Polar metabolites in mouse erythroleukemia (MEL) cells grown in standard folic acid

Mouse erythroleukemia (MEL) cells are a virus-transformed erythroid progenitor line that can be induced to differentiate toward red blood cells. Here they were grown for 48 hours in medium with 2000 nM folic acid and vehicle only, then extracted in 80% methanol for targeted HILIC LC-MS of polar metabolites. These cells served as the folate-replete control in a study of how folate limitation affects erythroid cells.

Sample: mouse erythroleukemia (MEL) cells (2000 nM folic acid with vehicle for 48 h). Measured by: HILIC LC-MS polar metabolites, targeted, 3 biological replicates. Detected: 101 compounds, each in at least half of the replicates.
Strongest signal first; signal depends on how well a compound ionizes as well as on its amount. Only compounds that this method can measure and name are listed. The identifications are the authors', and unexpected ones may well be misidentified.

{"Rank": 1, "Molecule": "Phosphocholine", "Detected in": "3/3"}
{"Rank": 2, "Molecule": "Proline", "Detected in": "3/3"}
{"Rank": 3, "Molecule": "Glyceric acid", "Detected in": "3/3"}
{"Rank": 4, "Molecule": "Glycerophosphocholine", "Detected in": "3/3"}
{"Rank": 5, "Molecule": "Arginine", "Detected in": "3/3"}
{"Rank": 6, "Molecule": "Glutamine", "Detected in": "3/3"}
{"Rank": 7, "Molecule": "Glutamic acid", "Detected in": "3/3"}
{"Rank": 8, "Molecule": "Citric acid", "Detected in": "3/3"}
{"Rank": 9, "Molecule": "Lactic acid", "Detected in": "3/3"}
{"Rank": 10, "Molecule": "Asparagine", "Detected in": "3/3"}
{"Rank": 11, "Molecule": "Isoleucine", "Detected in": "3/3"}
{"Rank": 12, "Molecule": "Methionine sulfoxide", "Detected in": "3/3"}
{"Rank": 13, "Molecule": "Malic acid", "Detected in": "3/3"}
{"Rank": 14, "Molecule": "S-Adenosylmethionine", "Detected in": "3/3"}
{"Rank": 15, "Molecule": "Glutathione disulfide", "Detected in": "3/3"}
{"Rank": 16, "Molecule": "Alanine", "Detected in": "3/3"}
{"Rank": 17, "Molecule": "Leucine", "Detected in": "3/3"}
{"Rank": 18, "Molecule": "NAD+", "Detected in": "3/3"}
{"Rank": 19, "Molecule": "Histidine", "Detected in": "3/3"}
{"Rank": 20, "Molecule": "Tyrosine", "Detected in": "3/3"}
{"Rank": 21, "Molecule": "ATP", "Detected in": "3/3"}
{"Rank": 22, "Molecule": "Threonine", "Detected in": "3/3"}
{"Rank": 23, "Molecule": "2-Hydroxyglutaric acid", "Detected in": "3/3"}
{"Rank": 24, "Molecule": "Pantothenic acid", "Detected in": "3/3"}
{"Rank": 25, "Molecule": "Hydroxyproline or 5-Aminolevulinic acid", "Detected in": "3/3"}
{"Rank": 26, "Molecule": "Itaconic acid", "Detected in": "3/3"}
{"Rank": 27, "Molecule": "Aspartic acid", "Detected in": "3/3"}
{"Rank": 28, "Molecule": "UTP", "Detected in": "3/3"}
{"Rank": 29, "Molecule": "UDP-N-acetylglucosamine", "Detected in": "3/3"}
{"Rank": 30, "Molecule": "Nicotinamide", "Detected in": "3/3"}
{"Rank": 31, "Molecule": "Betaine", "Detected in": "3/3"}
{"Rank": 32, "Molecule": "Palmitic acid", "Detected in": "3/3"}
{"Rank": 33, "Molecule": "Choline", "Detected in": "3/3"}
{"Rank": 34, "Molecule": "Carnitine", "Detected in": "3/3"}
{"Rank": 35, "Molecule": "beta-Alanine", "Detected in": "3/3"}
{"Rank": 36, "Molecule": "Pyridoxine", "Detected in": "3/3"}
{"Rank": 37, "Molecule": "cis-Aconitic acid", "Detected in": "3/3"}
{"Rank": 38, "Molecule": "CTP", "Detected in": "3/3"}
{"Rank": 39, "Molecule": "Fumaric acid", "Detected in": "3/3"}
{"Rank": 40, "Molecule": "GABA", "Detected in": "3/3"}
{"Rank": 41, "Molecule": "Glycine", "Detected in": "3/3"}
{"Rank": 42, "Molecule": "Creatine", "Detected in": "3/3"}
{"Rank": 43, "Molecule": "Methionine", "Detected in": "3/3"}
{"Rank": 44, "Molecule": "Fructose 1,6-bisphosphate", "Detected in": "3/3"}
{"Rank": 45, "Molecule": "GTP", "Detected in": "3/3"}
{"Rank": 46, "Molecule": "AICAR", "Detected in": "3/3"}
{"Rank": 47, "Molecule": "CAR 2:0", "Detected in": "3/3"}
{"Rank": 48, "Molecule": "Argininosuccinic acid", "Detected in": "3/3"}
{"Rank": 49, "Molecule": "Serine", "Detected in": "3/3"}
{"Rank": 50, "Molecule": "3-Phosphoglyceric acid", "Detected in": "3/3"}
{"Rank": 51, "Molecule": "Succinic acid", "Detected in": "3/3"}
{"Rank": 52, "Molecule": "Acetyl-CoA", "Detected in": "3/3"}
{"Rank": 53, "Molecule": "N-Acetylglutamic acid", "Detected in": "3/3"}
{"Rank": 54, "Molecule": "Sedoheptulose 7-phosphate", "Detected in": "3/3"}
{"Rank": 55, "Molecule": "5'-Methylthioadenosine", "Detected in": "3/3"}
{"Rank": 56, "Molecule": "CAR 4:0", "Detected in": "3/3"}
{"Rank": 57, "Molecule": "CAR 3:0", "Detected in": "3/3"}
{"Rank": 58, "Molecule": "Lysine", "Detected in": "3/3"}
{"Rank": 59, "Molecule": "Fructose 6-phosphate or Glucose 1-phosphate", "Detected in": "3/3"}
{"Rank": 60, "Molecule": "Ornithine", "Detected in": "3/3"}
{"Rank": 61, "Molecule": "Glucose 6-phosphate", "Detected in": "3/3"}
{"Rank": 62, "Molecule": "AMP", "Detected in": "3/3"}
{"Rank": 63, "Molecule": "ADP", "Detected in": "3/3"}
{"Rank": 64, "Molecule": "Dihydroxyacetone phosphate", "Detected in": "3/3"}
{"Rank": 65, "Molecule": "Tryptophan", "Detected in": "3/3"}
{"Rank": 66, "Molecule": "NADP+", "Detected in": "3/3"}
{"Rank": 67, "Molecule": "Phosphoenolpyruvic acid", "Detected in": "3/3"}
{"Rank": 68, "Molecule": "Phenylalanine", "Detected in": "3/3"}
{"Rank": 69, "Molecule": "2-Oxoadipic acid", "Detected in": "3/3"}
{"Rank": 70, "Molecule": "2-Oxoglutaric acid", "Detected in": "3/3"}
{"Rank": 71, "Molecule": "Hypoxanthine", "Detected in": "3/3"}
{"Rank": 72, "Molecule": "Glycineamide ribonucleotide", "Detected in": "3/3"}
{"Rank": 73, "Molecule": "S-Adenosylhomocysteine", "Detected in": "3/3"}
{"Rank": 74, "Molecule": "UDP", "Detected in": "3/3"}
{"Rank": 75, "Molecule": "GDP", "Detected in": "3/3"}
{"Rank": 76, "Molecule": "PRPP", "Detected in": "3/3"}
{"Rank": 77, "Molecule": "IMP", "Detected in": "3/3"}
{"Rank": 78, "Molecule": "Cystine", "Detected in": "3/3"}
{"Rank": 79, "Molecule": "Cystathionine", "Detected in": "3/3"}
{"Rank": 80, "Molecule": "Kynurenine", "Detected in": "3/3"}
{"Rank": 81, "Molecule": "Taurine", "Detected in": "3/3"}
{"Rank": 82, "Molecule": "2,3-Bisphosphoglyceric acid", "Detected in": "3/3"}
{"Rank": 83, "Molecule": "Succinyl-CoA", "Detected in": "3/3"}
{"Rank": 84, "Molecule": "Carbamoylaspartic acid", "Detected in": "3/3"}
{"Rank": 85, "Molecule": "CDP", "Detected in": "3/3"}
{"Rank": 86, "Molecule": "Ribose 1-phosphate", "Detected in": "3/3"}
{"Rank": 87, "Molecule": "Orotic acid", "Detected in": "3/3"}
{"Rank": 88, "Molecule": "3-Methyl-2-oxopentanoic acid", "Detected in": "3/3"}
{"Rank": 89, "Molecule": "ADP-ribose", "Detected in": "3/3"}
{"Rank": 90, "Molecule": "Inosine", "Detected in": "3/3"}
{"Rank": 91, "Molecule": "UMP", "Detected in": "3/3"}
{"Rank": 92, "Molecule": "dATP", "Detected in": "3/3"}
{"Rank": 93, "Molecule": "Cysteic acid", "Detected in": "3/3"}
{"Rank": 94, "Molecule": "6-Phosphogluconic acid", "Detected in": "3/3"}
{"Rank": 95, "Molecule": "N-Formylmethionine", "Detected in": "3/3"}
{"Rank": 96, "Molecule": "CDP-choline", "Detected in": "3/3"}
{"Rank": 97, "Molecule": "CMP", "Detected in": "3/3"}
{"Rank": 98, "Molecule": "CAR 5:0", "Detected in": "3/3"}
{"Rank": 99, "Molecule": "Glycerol 3-phosphate", "Detected in": "2/3"}
{"Rank": 100, "Molecule": "N-Acetylphenylalanine", "Detected in": "3/3"}
{"Rank": 101, "Molecule": "Phosphoethanolamine", "Detected in": "3/3"}

Phosphocholine and glycerophosphocholine, both intermediates of choline phospholipid turnover, rank near the top together with proline, arginine and glutamine. Peak areas depend on how well each compound ionizes, so comparisons between different metabolites are only rough.